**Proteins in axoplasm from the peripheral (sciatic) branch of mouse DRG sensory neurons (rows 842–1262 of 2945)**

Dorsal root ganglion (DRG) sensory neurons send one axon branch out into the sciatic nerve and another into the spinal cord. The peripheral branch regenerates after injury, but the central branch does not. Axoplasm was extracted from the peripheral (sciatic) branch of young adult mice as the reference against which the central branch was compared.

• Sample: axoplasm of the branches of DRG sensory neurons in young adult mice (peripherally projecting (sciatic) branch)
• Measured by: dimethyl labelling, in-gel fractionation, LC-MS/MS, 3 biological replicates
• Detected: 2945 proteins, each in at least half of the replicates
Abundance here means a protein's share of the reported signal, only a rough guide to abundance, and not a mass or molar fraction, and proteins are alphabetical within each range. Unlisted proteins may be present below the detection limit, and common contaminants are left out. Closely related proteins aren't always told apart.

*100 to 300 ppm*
• Actr10 Actin-related protein 10 [Q9QZB7]
• Acy3 N-acyl-aromatic-L-amino acid amidohydrolase (carboxylate-forming) [Q91XE4]
• Ap1g1 AP-1 complex subunit gamma-1 [P22892]
• Arpc1a Actin-related protein 2/3 complex subunit 1A [Q9R0Q6]
• Atp6v1f V-type proton ATPase subunit F [Q9D1K2]
• Bcat1 Branched-chain-amino-acid aminotransferase, cytosolic [P24288]
• Chmp4b Charged multivesicular body protein 4b [Q9D8B3]
• Ckmt2 Creatine kinase S-type, mitochondrial [Q6P8J7]
• Cmbl Carboxymethylenebutenolidase homolog [Q8R1G2]
• Col28a1 Collagen alpha-1(XXVIII) chain [Q2UY11]
• Crkl Crk-like protein [P47941]
• Cul1 Cullin-1 [Q9WTX6]
• Dctn4 Dynactin subunit 4 [Q8CBY8]
• Decr1 2,4-dienoyl-CoA reductase [(3E)-enoyl-CoA-producing], mitochondrial [Q9CQ62]
• Dmd Dystrophin [P11531]
• Dnaja1 DnaJ homolog subfamily A member 1 [P63037]
• Drg2 Developmentally-regulated GTP-binding protein 2 [Q9QXB9]
• Dtd1 D-aminoacyl-tRNA deacylase 1 [Q9DD18]
• Dynlrb1 Dynein light chain roadblock-type 1 [P62627]
• Dynlt3 Dynein light chain Tctex-type 3 [P56387]
• Echdc1 Ethylmalonyl-CoA decarboxylase [Q9D9V3]
• Eif3e Eukaryotic translation initiation factor 3 subunit E [P60229]
• ENSMUSP00000070865
• ENSMUSP00000086716
• Gab1 GRB2-associated-binding protein 1 [Q9QYY0]
• Gspt1 Eukaryotic peptide chain release factor GTP-binding subunit ERF3A [Q8R050]
• Gstz1 Maleylacetoacetate isomerase [Q9WVL0]
• Hnrnpul2 Heterogeneous nuclear ribonucleoprotein U-like protein 2 [Q00PI9]
• Khsrp Far upstream element-binding protein 2 [Q3U0V1]
• Map2k4 Dual specificity mitogen-activated protein kinase kinase 4 [P47809]
• Mbp Myelin basic protein [P04370]
• Mug1 Murinoglobulin-1 [P28665]
• Nit2 Omega-amidase NIT2 [Q9JHW2]
• Npepl1 Probable aminopeptidase NPEPL1 [Q6NSR8]
• Nudcd3 NudC domain-containing protein 3 [Q8R1N4]
• Pf4 Platelet factor 4 [Q9Z126]
• Ppm1a Protein phosphatase 1A [P49443]
• Ppp2r5b Serine/threonine-protein phosphatase 2A 56 kDa regulatory subunit beta isoform [Q6PD28]
• Prune1 Exopolyphosphatase PRUNE1 [Q8BIW1]
• Psmd12 26S proteasome non-ATPase regulatory subunit 12 [Q9D8W5]
• Psmd8 26S proteasome non-ATPase regulatory subunit 8 [Q9CX56]
• Psph Phosphoserine phosphatase [Q99LS3]
• QNG1 Queuosine 5'-phosphate N-glycosylase/hydrolase [G3X8U3]
• Rac1/Rac3 Ras-related C3 botulinum toxin substrate 1 [P63001]
• Rbp1 Retinol-binding protein 1 [Q00915]
• Reps1 RalBP1-associated Eps domain-containing protein 1 [O54916]
• Rpl11 Large ribosomal subunit protein uL5 [Q9CXW4]
• Rpl23a Large ribosomal subunit protein uL23 [P62751]
• Rpl27 Large ribosomal subunit protein eL27 [P61358]
• Rpl31 Large ribosomal subunit protein eL31 [P62900]
• Rps10 Small ribosomal subunit protein eS10 [P63325]
• S100a13 Protein S100-A13 [P97352]
• Scp2 Sterol carrier protein 2 [P32020]
• Scrn3 Secernin-3 [Q3TMH2]
• Snrpd1 Small nuclear ribonucleoprotein Sm D1 [P62315]
• Sparc SPARC [P07214]
• Syncrip Heterogeneous nuclear ribonucleoprotein Q [Q7TMK9]
• Tbcd Tubulin-specific chaperone D [Q8BYA0]
• Uba2 SUMO-activating enzyme subunit 2 [Q9Z1F9]
• Ubfd1 Ubiquitin domain-containing protein UBFD1 [Q78JW9]
• Uchl3/Uchl4 Ubiquitin carboxyl-terminal hydrolase isozyme L3 [Q9JKB1]

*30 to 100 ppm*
• Abce1 ATP-binding cassette sub-family E member 1 [P61222]
• Abi1 Abl interactor 1 [Q8CBW3]
• Aco2 Aconitate hydratase, mitochondrial [Q99KI0]
• Adh1 Alcohol dehydrogenase 1 [P00329]
• Adissp Adipose-secreted signaling protein [Q9D1K7]
• Adss1 Adenylosuccinate synthetase isozyme 1 [P28650]
• Adss2 Adenylosuccinate synthetase isozyme 2 [P46664]
• Aebp1 Adipocyte enhancer-binding protein 1 [Q640N1]
• Akap13 A-kinase anchor protein 13 [E9Q394]
• Aldh1a7 Aldehyde dehydrogenase, cytosolic 1 [O35945]
• Anpep Aminopeptidase N [P97449]
• Anxa6 Annexin A6 [P14824]
• Ap2a1 AP-2 complex subunit alpha-1 [P17426]
• Apip Methylthioribulose-1-phosphate dehydratase [Q9WVQ5]
• Apoa4 Apolipoprotein A-IV [P06728]
• Apod Apolipoprotein D [P51910]
• Arf5 ADP-ribosylation factor 5 [P84084]
• Arhgap35 Rho GTPase-activating protein 35 [Q91YM2]
• Arhgef10 Rho guanine nucleotide exchange factor 10 [Q8C033]
• Arl8a ADP-ribosylation factor-like protein 8A [Q8VEH3]
• Armc6 Armadillo repeat-containing protein 6 [Q8BNU0]
• Arpc5l Actin-related protein 2/3 complex subunit 5-like protein [Q9D898]
• Arpin Arpin [Q9D0A3]
• Asap1 Arf-GAP with SH3 domain, ANK repeat and PH domain-containing protein 1 [Q9QWY8]
• Atg3 Ubiquitin-like-conjugating enzyme ATG3 [Q9CPX6]
• Atp1a2 Sodium/potassium-transporting ATPase subunit alpha-2 [Q6PIE5]
• Basp1 Brain acid soluble protein 1 [Q91XV3]
• Bgn Biglycan [P28653]
• Bles03 UPF0696 protein C11orf68 homolog [Q8VD62]
• Bub3 Mitotic checkpoint protein BUB3 [Q9WVA3]
• Bzw2 eIF5-mimic protein 1 [Q91VK1]
• C4b Complement C4-B [P01029]
• C9 Complement component C9 [P06683]
• Camk1d Calcium/calmodulin-dependent protein kinase type 1D [Q8BW96]
• Canx Calnexin [P35564]
• Capzb F-actin-capping protein subunit beta [P47757]
• Cat Catalase [P24270]
• Cav2 Caveolin-2 [Q9WVC3]
• Cbr3 Carbonyl reductase [NADPH] 3 [Q8K354]
• Ccdc124 Coiled-coil domain-containing protein 124 [Q9D8X2]
• Cd151 CD151 antigen [O35566]
• Cd2ap CD2-associated protein [Q9JLQ0]
• Cd34 Hematopoietic progenitor cell antigen CD34 [Q64314]
• Cd82 CD82 antigen [P40237]
• Cda Cytidine deaminase [P56389]
• Cdk5 Cyclin-dependent kinase 5 [P49615]
• Chil3 Chitinase-like protein 3 [O35744]
• Chmp1b2 Charged multivesicular body protein 1B2 [Q9CQD4]
• Chmp2a Charged multivesicular body protein 2a [Q9DB34]
• Chmp5 Charged multivesicular body protein 5 [Q9D7S9]
• Cmpk2 UMP-CMP kinase 2, mitochondrial [Q3U5Q7]
• Col1a2 Collagen alpha-2(I) chain [Q01149]
• Col4a1 Collagen alpha-1(IV) chain [P02463]
• Comt Catechol O-methyltransferase [O88587]
• Cope Coatomer subunit epsilon [O89079]
• Copg1 Coatomer subunit gamma-1 [Q9QZE5]
• Coro7 Coronin-7 [Q9D2V7]
• Cpne1 Copine-1 [Q8C166]
• Cpne2 Copine-2 [P59108]
• Crip1 Cysteine-rich protein 1 [P63254]
• Cryl1 Lambda-crystallin homolog [Q99KP3]
• Csad Cysteine sulfinic acid decarboxylase [Q9DBE0]
• Csde1 Cold shock domain-containing protein E1 [Q91W50]
• Csk Tyrosine-protein kinase CSK [P41241]
• Csrp2 Cysteine and glycine-rich protein 2 [P97314]
• Cst3 Cystatin-C [P21460]
• Ctsd Cathepsin D [P18242]
• Ctsz Cathepsin Z [Q9WUU7]
• Cttnbp2nl CTTNBP2 N-terminal-like protein [Q99LJ0]
• Cul2 Cullin-2 [Q9D4H8]
• Cul3 Cullin-3 [Q9JLV5]
• Cuta Protein CutA [Q9CQ89]
• Cyb5a Cytochrome b5 [P56395]
• Cyb5r3 NADH-cytochrome b5 reductase 3 [Q9DCN2]
• Czib CXXC motif containing zinc binding protein [Q8BHG2]
• Dazap1 DAZ-associated protein 1 [Q9JII5]
• Dbn1 Drebrin [Q9QXS6]
• Dcxr L-xylulose reductase [Q91X52]
• Ddc Aromatic-L-amino-acid decarboxylase [O88533]
• Ddi2 Protein DDI1 homolog 2 [A2ADY9]
• Ddx6 Probable ATP-dependent RNA helicase DDX6 [P54823]
• Denr Density-regulated protein [Q9CQJ6]
• Dhrs1 Dehydrogenase/reductase SDR family member 1 [Q99L04]
• Dnaja2 DnaJ homolog subfamily A member 2 [Q9QYJ0]
• Dnajb1 DnaJ homolog subfamily B member 1 [Q9QYJ3]
• Drg1 Developmentally-regulated GTP-binding protein 1 [P32233]
• Dtd2 D-aminoacyl-tRNA deacylase 2 [Q8BHA3]
• Dynlt1 Dynein light chain Tctex-type 1 [P51807]
• Echs1 Enoyl-CoA hydratase, mitochondrial [Q8BH95]
• Edf1 Endothelial differentiation-related factor 1 [Q9JMG1]
• Eif1 Eukaryotic translation initiation factor 1 [P48024]
• Eif3b Eukaryotic translation initiation factor 3 subunit B [Q8JZQ9]
• Eif3g Eukaryotic translation initiation factor 3 subunit G [Q9Z1D1]
• Eif3k Eukaryotic translation initiation factor 3 subunit K [Q9DBZ5]
• Eif3l Eukaryotic translation initiation factor 3 subunit L [Q8QZY1]
• Eif3m Eukaryotic translation initiation factor 3 subunit M [Q99JX4]
• Eif4a3 Eukaryotic initiation factor 4A-III [Q91VC3]
• Eif4g1 Eukaryotic translation initiation factor 4 gamma 1 [Q6NZJ6]
• Eif5a2 Eukaryotic translation initiation factor 5A-2 [Q8BGY2]
• Elavl1 ELAV-like protein 1 [P70372]
• ENSMUSP00000019516
• ENSMUSP00000020285
• ENSMUSP00000021458
• ENSMUSP00000024031
• ENSMUSP00000025204
• ENSMUSP00000038845
• ENSMUSP00000044502
• ENSMUSP00000052912
• ENSMUSP00000076521
• ENSMUSP00000077553
• ENSMUSP00000081324
• ENSMUSP00000081541
• ENSMUSP00000096096
• ENSMUSP00000099002
• ENSMUSP00000099557
• ENSMUSP00000101999
• ENSMUSP00000104825
• ENSMUSP00000108260
• ENSMUSP00000112424
• ENSMUSP00000113171
• ENSMUSP00000114522
• ENSMUSP00000116360
• ENSMUSP00000116582
• ENSMUSP00000118555
• ENSMUSP00000121358
• ENSMUSP00000124149
• ENSMUSP00000130145
• ENSMUSP00000139261
• ENSMUSP00000139825
• ENSMUSP00000141063
• ENSMUSP00000141869
• ENSMUSP00000142282
• Epdr1 Mammalian ependymin-related protein 1 [Q99M71]
• Ephx1 Epoxide hydrolase 1 [Q9D379]
• Erp44 Endoplasmic reticulum resident protein 44 [Q9D1Q6]
• Esyt1 Extended synaptotagmin-1 [Q3U7R1]
• Farsa Phenylalanine--tRNA ligase alpha subunit [Q8C0C7]
• Fh Fumarate hydratase, mitochondrial [P97807]
• Fkbp5 Peptidyl-prolyl cis-trans isomerase FKBP5 [Q64378]
• Fn3krp Ketosamine-3-kinase [Q8K274]
• Fnbp1 Formin-binding protein 1 [Q80TY0]
• Fntb Protein farnesyltransferase subunit beta [Q8K2I1]
• Frmd8 FERM domain-containing protein 8 [Q3UFK8]
• Fus RNA-binding protein FUS [P56959]
• G3bp1 Ras GTPase-activating protein-binding protein 1 [P97855]
• Galk1 Galactokinase [Q9R0N0]
• Galm Galactose mutarotase [Q8K157]
• Gatd1 Glutamine amidotransferase-like class 1 domain-containing protein 1 [Q8BFQ8]
• Gbe1 1,4-alpha-glucan-branching enzyme [Q9D6Y9]
• Gfap Glial fibrillary acidic protein [P03995]
• Gfus GDP-L-fucose synthase [P23591]
• Ggps1 Geranylgeranyl pyrophosphate synthase [Q9WTN0]
• Gipc1 PDZ domain-containing protein GIPC1 [Q9Z0G0]
• Glrx Glutaredoxin-1 [Q9QUH0]
• Gmppb Mannose-1-phosphate guanylyltransferase catalytic subunit beta [Q8BTZ7]
• Gna11 Guanine nucleotide-binding protein subunit alpha-11 [P21278]
• Gnb2 Guanine nucleotide-binding protein G(I)/G(S)/G(T) subunit beta-2 [P62880]
• Gnpda1 Glucosamine-6-phosphate deaminase 1 [O88958]
• Gnpda2 Glucosamine-6-phosphate deaminase 2 [Q9CRC9]
• Got2 Aspartate aminotransferase, mitochondrial [P05202]
• Gpx1 Glutathione peroxidase 1 [P11352]
• Gpx4 Phospholipid hydroperoxide glutathione peroxidase GPX4 [O70325]
• Gsk3a Glycogen synthase kinase-3 alpha [Q2NL51]
• Gsk3b Glycogen synthase kinase-3 beta [Q9WV60]
• Gss Glutathione synthetase [P51855]
• Gsto1 Glutathione S-transferase omega-1 [O09131]
• Hdlbp Vigilin [Q8VDJ3]
• Hexa Beta-hexosaminidase subunit alpha [P29416]
• Hexb Beta-hexosaminidase subunit beta [P20060]
• Hk2 Hexokinase-2 [O08528]
• Hnrnph1 Heterogeneous nuclear ribonucleoprotein H [O35737]
• Hook3 Protein Hook homolog 3 [Q8BUK6]
• Hpcal1 Hippocalcin-like protein 1 [P62748]
• Hsd17b4 Peroxisomal multifunctional enzyme type 2 [P51660]
• Hspa2 Heat shock-related 70 kDa protein 2 [P17156]
• Hspe1 10 kDa heat shock protein, mitochondrial [Q64433]
• Huwe1 E3 ubiquitin-protein ligase HUWE1 [Q7TMY8]
• Ilf2 Interleukin enhancer-binding factor 2 [Q9CXY6]
• Ipo7 Importin-7 [Q9EPL8]
• Iqgap1 Ras GTPase-activating-like protein IQGAP1 [Q9JKF1]
• Itpk1 Inositol-tetrakisphosphate 1-kinase [Q8BYN3]
• Kpna3 Importin subunit alpha-4 [O35344]
• Lactb2 Endoribonuclease LACTB2 [Q99KR3]
• Lama5 Laminin subunit alpha-5 [Q61001]
• Lcn2 Neutrophil gelatinase-associated lipocalin [P11672]
• Limch1 LIM and calponin homology domains-containing protein 1 [Q3UH68]
• Lin7c Protein lin-7 homolog C [O88952]
• Lmnb2 Lamin-B2 [P21619]
• Lrrc47 Leucine-rich repeat-containing protein 47 [Q505F5]
• Lsm8 U6 snRNA-associated Sm-like protein LSm8 [Q6ZWM4]
• Lypla1 Acyl-protein thioesterase 1 [P97823]
• Magoh Protein mago nashi homolog [P61327]
• Map1s Microtubule-associated protein 1S [Q8C052]
• Mapk14 Mitogen-activated protein kinase 14 [P47811]
• Mat2b Methionine adenosyltransferase 2 subunit beta [Q99LB6]
• Mb Myoglobin [P04247]
• Mcts1 Malignant T-cell-amplified sequence 1 [Q9DB27]
• Mdp1 Magnesium-dependent phosphatase 1 [Q9D967]
• Metap2 Methionine aminopeptidase 2 [O08663]
• Mgll Monoglyceride lipase [O35678]
• Mob1a/Mob1b MOB kinase activator 1A [Q921Y0]
• Mob2 MOB kinase activator 2 [Q8VI63]
• Mpi Mannose-6-phosphate isomerase [Q924M7]
• Mri1 Methylthioribose-1-phosphate isomerase [Q9CQT1]
• Mta2 Metastasis-associated protein MTA2 [Q9R190]
• Mvd Diphosphomevalonate decarboxylase [Q99JF5]
• Myh10 Myosin-10 [Q61879]
• Myo18a Unconventional myosin-XVIIIa [Q9JMH9]
• Naa50 N-alpha-acetyltransferase 50 [Q6PGB6]
• Naalad2 N-acetylated-alpha-linked acidic dipeptidase 2 [Q9CZR2]
• Nagk N-acetyl-D-glucosamine kinase [Q9QZ08]
• Ncald Neurocalcin-delta [Q91X97]
• Nckap1 Nck-associated protein 1 [P28660]
• Nebl LIM zinc-binding domain-containing Nebulette [Q9DC07]
• Necap2 Adaptin ear-binding coat-associated protein 2 [Q9D1J1]
• Niban1 Protein Niban 1 [Q3UW53]
• Nif3l1 NIF3-like protein 1 [Q9EQ80]
• Nit1 Deaminated glutathione amidase [Q8VDK1]
• Nmt1 Glycylpeptide N-tetradecanoyltransferase 1 [O70310]
• Nploc4 Nuclear protein localization protein 4 homolog [P60670]
• Nrip2 Nuclear receptor-interacting protein 2 [Q9JHR9]
• Nt5e 5'-nucleotidase [Q61503]
• Nub1 NEDD8 ultimate buster 1 [P54729]
• Nudt16l1 Tudor-interacting repair regulator protein [Q8VHN8]
• Nudt3 Diphosphoinositol polyphosphate phosphohydrolase 1 [Q9JI46]
• Osbp Oxysterol-binding protein 1 [Q3B7Z2]
• Pabpc1 Polyadenylate-binding protein 1 [P29341]
• Pacsin3 Protein kinase C and casein kinase II substrate protein 3 [Q99JB8]
• Palm Paralemmin-1 [Q9Z0P4]
• Pals2 Protein PALS2 [Q9JLB0]
• Pdcd10 Programmed cell death protein 10 [Q8VE70]
• Pdcd5 Programmed cell death protein 5 [P56812]
• Pdlim4 PDZ and LIM domain protein 4 [P70271]
• Pef1 Peflin [Q8BFY6]
• Pepd Xaa-Pro dipeptidase [Q11136]
• Pfdn5 Prefoldin subunit 5 [Q9WU28]
• Pgm3 Phosphoacetylglucosamine mutase [Q9CYR6]
• Pip4k2c Phosphatidylinositol 5-phosphate 4-kinase type-2 gamma [Q91XU3]
• Pip5k1c Phosphatidylinositol 4-phosphate 5-kinase type-1 gamma [O70161]
• Plcb1 1-phosphatidylinositol 4,5-bisphosphate phosphodiesterase beta-1 [Q9Z1B3]
• Pmm1 Phosphomannomutase 1 [O35621]
• Pmm2 Phosphomannomutase 2 [Q9Z2M7]
• Ppp1ca Serine/threonine-protein phosphatase PP1-alpha catalytic subunit [P62137]
• Ppp2ca Serine/threonine-protein phosphatase 2A catalytic subunit alpha isoform [P63330]
• Ppp2r5e Serine/threonine-protein phosphatase 2A 56 kDa regulatory subunit epsilon isoform [Q61151]
• Prkaca cAMP-dependent protein kinase catalytic subunit alpha [P05132]
• Prkag1 5'-AMP-activated protein kinase subunit gamma-1 [O54950]
• Prkar1a cAMP-dependent protein kinase type I-alpha regulatory subunit [Q9DBC7]
• Prpf19 Pre-mRNA-processing factor 19 [Q99KP6]
• Prps2 Ribose-phosphate pyrophosphokinase 2 [Q9CS42]
• Prpsap2 Phosphoribosyl pyrophosphate synthase-associated protein 2 [Q8R574]
• Prxl2b Prostamide/prostaglandin F synthase [Q9DB60]
• Psmc4 26S proteasome regulatory subunit 6B [P54775]
• Psmd14 26S proteasome non-ATPase regulatory subunit 14 [O35593]
• Psmf1 Proteasome inhibitor PI31 subunit [Q8BHL8]
• Pspc1 Paraspeckle component 1 [Q8R326]
• Pter N-acetyltaurine hydrolase [Q60866]
• Ptma Prothymosin alpha [P26350]
• Ptpn11 Tyrosine-protein phosphatase non-receptor type 11 [P35235]
• Puf60 Poly(U)-binding-splicing factor PUF60 [Q3UEB3]
• Pxn Paxillin [Q8VI36]
• Pycr3 Pyrroline-5-carboxylate reductase 3 [Q9DCC4]
• Rab10 Ras-related protein Rab-10 [P61027]
• Rab35 Ras-related protein Rab-35 [Q6PHN9]
• Rab8a Ras-related protein Rab-8A [P55258]
• Rab8b Ras-related protein Rab-8B [P61028]
• Rabggta Geranylgeranyl transferase type-2 subunit alpha [Q9JHK4]
• Rala Ras-related protein Ral-A [P63321]
• Raly RNA-binding protein Raly [Q64012]
• Rap1b Ras-related protein Rap-1b [Q99JI6]
• Rars1 Arginine--tRNA ligase, cytoplasmic [Q9D0I9]
• Rbbp9 Serine hydrolase RBBP9 [O88851]
• Rcc2 Protein RCC2 [Q8BK67]
• Ric8a Chaperone Ric-8A [Q3TIR3]
• Rimkla N-acetylaspartylglutamate synthase A [Q6PFX8]
• Rnpep Aminopeptidase B [Q8VCT3]
• Rpl18a Large ribosomal subunit protein eL20 [P62717]
• Rpl19 Large ribosomal subunit protein eL19 [P84099]
• Rpl22 Large ribosomal subunit protein eL22 [P67984]
• Rpl23 Large ribosomal subunit protein uL14 [P62830]
• Rpl7 Large ribosomal subunit protein uL30 [P14148]
• Rpl8 Large ribosomal subunit protein uL2 [P62918]
• Rpl9 Large ribosomal subunit protein uL6 [P51410]
• Rplp0 Large ribosomal subunit protein uL10 [P14869]
• Rps11 Small ribosomal subunit protein uS17 [P62281]
• Rps4x Small ribosomal subunit protein eS4 [P62702]
• Rtkn Rhotekin [Q8C6B2]
• Ruvbl1 RuvB-like 1 [P60122]
• Ruvbl2 RuvB-like 2 [Q9WTM5]
• S100a11 Protein S100-A11 [P50543]
• S100a8 Protein S100-A8 [P27005]
• Samhd1 Deoxynucleoside triphosphate triphosphohydrolase SAMHD1 [Q60710]
• Sarnp SAP domain-containing ribonucleoprotein [Q9D1J3]
• Scfd1 Sec1 family domain-containing protein 1 [Q8BRF7]
• Sec23a Protein transport protein Sec23A [Q01405]
• Sec31a Protein transport protein Sec31A [Q3UPL0]
• Sema7a Semaphorin-7A [Q9QUR8]
• Sephs1 Selenide, water dikinase 1 [Q8BH69]
• Septin6 Septin-6 [Q9R1T4]
• Serbp1 SERPINE1 mRNA-binding protein 1 [Q9CY58]
• Setd7 Histone-lysine N-methyltransferase SETD7 [Q8VHL1]
• Sh3bgrl2 SH3 domain-binding glutamic acid-rich-like protein 2 [Q8BG73]
• Skic8 Superkiller complex protein 8 [Q9ERF3]
• Slc16a1 Monocarboxylate transporter 1 [P53986]
• Slc3a2 Amino acid transporter heavy chain SLC3A2 [P10852]
• Smap1 Stromal membrane-associated protein 1 [Q91VZ6]
• Smc1a Structural maintenance of chromosomes protein 1A [Q9CU62]
• Sms Spermine synthase [P97355]
• Snd1 Staphylococcal nuclease domain-containing protein 1 [Q78PY7]
• Snrpd2 Small nuclear ribonucleoprotein Sm D2 [P62317]
• Snrpd3 Small nuclear ribonucleoprotein Sm D3 [P62320]
• Snu13 NHP2-like protein 1 [Q9D0T1]
• Snx4 Sorting nexin-4 [Q91YJ2]
• Spag9 C-Jun-amino-terminal kinase-interacting protein 4 [Q58A65]
• Spart Spartin [Q8R1X6]
• Ssb Lupus La protein homolog [P32067]
• Stk24 Serine/threonine-protein kinase 24 [Q99KH8]
• Stx1b Syntaxin-1B [P61264]
• Stxbp1 Syntaxin-binding protein 1 [O08599]
• Sumo2 Small ubiquitin-related modifier 2 [P61957]
• Tcea1 Transcription elongation factor A protein 1 [P10711]
• Tcp11l1 T-complex protein 11-like protein 1 [Q8BTG3]
• Thbs4 Thrombospondin-4 [Q9Z1T2]
• Thy1 Thy-1 membrane glycoprotein [P01831]
• Tigar Fructose-2,6-bisphosphatase TIGAR [Q8BZA9]
• Tiprl TIP41-like protein [Q8BH58]
• Tjp1 Tight junction protein 1 [P39447]
• Tjp2 Tight junction protein 2 [Q9Z0U1]
• Tmod1 Tropomodulin-1 [P49813]
• Tmod3 Tropomodulin-3 [Q9JHJ0]
• Tnpo1 Transportin-1 [Q8BFY9]
• Tns1 Tensin-1 [E9Q0S6]
• Tomm34 Mitochondrial import receptor subunit TOM34 [Q9CYG7]
• Tpd52 Tumor protein D52 [Q62393]
• Tppp Tubulin polymerization-promoting protein [Q7TQD2]
• Trappc3 Trafficking protein particle complex subunit 3 [O55013]
• Trip10 Cdc42-interacting protein 4 [Q8CJ53]
• Trnt1 CCA tRNA nucleotidyltransferase 1, mitochondrial [Q8K1J6]
• Tsg101 Tumor susceptibility gene 101 protein [Q61187]
• Ttc1 Tetratricopeptide repeat protein 1 [Q91Z38]
• Ttc38 Tetratricopeptide repeat protein 38 [A3KMP2]
• Ttl Tubulin--tyrosine ligase [P38585]
• Ubap2l Ubiquitin-associated protein 2-like [Q80X50]
• Ube2d3 Ubiquitin-conjugating enzyme E2 D3 [P61079]
• Ube2v2 Ubiquitin-conjugating enzyme E2 variant 2 [Q9D2M8]
• Ube2z Ubiquitin-conjugating enzyme E2 Z [Q3UE37]
• Ublcp1 Ubiquitin-like domain-containing CTD phosphatase 1 [Q8BGR9]
• Ubxn1 UBX domain-containing protein 1 [Q922Y1]
• Ubxn6 UBX domain-containing protein 6 [Q99PL6]
• Ufc1 Ubiquitin-fold modifier-conjugating enzyme 1 [Q9CR09]
• Ufm1 Ubiquitin-fold modifier 1 [P61961]
• Uso1 General vesicular transport factor p115 [Q9Z1Z0]
• Vbp1 Prefoldin subunit 3 [P61759]
• Vdac1 Non-selective voltage-gated ion channel VDAC1 [Q60932]
• Vps26a Vacuolar protein sorting-associated protein 26A [P40336]
• Vps51 Vacuolar protein sorting-associated protein 51 homolog [Q3UVL4]
• Vps52 Vacuolar protein sorting-associated protein 52 homolog [Q8C754]
• Vta1 Vacuolar protein sorting-associated protein VTA1 homolog [Q9CR26]
• Wdr13 WD repeat-containing protein 13 [Q91V09]
• Yjefn3 YjeF N-terminal domain-containing protein 3 [F6W8I0]